Solanum lycopersicum LOC101251054 (Lactoylglutathione lyase)

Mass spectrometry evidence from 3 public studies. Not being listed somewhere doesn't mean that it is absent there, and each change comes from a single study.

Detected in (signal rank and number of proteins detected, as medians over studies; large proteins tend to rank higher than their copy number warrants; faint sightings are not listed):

- stamen	#390 of 2100 (1 study)
- leaf	#600 of 2100 (1 study)

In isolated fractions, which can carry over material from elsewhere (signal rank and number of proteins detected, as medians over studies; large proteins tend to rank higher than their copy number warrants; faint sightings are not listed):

- phloem exudate	#130 of 1900 (1 study)